**Tcl1b1 (Protein TCL1B1) in Mus musculus**

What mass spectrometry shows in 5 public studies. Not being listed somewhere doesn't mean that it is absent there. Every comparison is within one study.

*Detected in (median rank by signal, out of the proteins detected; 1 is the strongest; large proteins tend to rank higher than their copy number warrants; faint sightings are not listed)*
* oocytes and preimplantation embryos	#70 of 2600 (1 study)
* late 2-cell embryo	#720 of 5200 (2 studies, 390 to 1000)
* MII oocytes	#780 of 5200 (3 studies, 640 to 1100)
* 2-cell embryo	#510 of 1800 (2 studies, 330 to 690)
* 4-cell embryo	#760 of 3600 (2 studies, 520 to 1000)
* 1-cell embryo	#670 of 2500 (1 study)
* 8-cell embryo	#680 of 2400 (3 studies, 590 to 1100)
* late 1-cell embryo	#1100 of 5200 (2 studies, 690 to 1500)
* metaphase II oocytes	#710 of 1600 (1 study)

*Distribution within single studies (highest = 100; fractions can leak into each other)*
* 4-cell embryo 100, MII oocytes 99, 8-cell embryo 97, late 2-cell embryo 96, down to blastocyst 32

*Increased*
* untreated culture for 12 h vs 0 h, in cultured early preimplantation embryos of mice: 2.6× (n=2)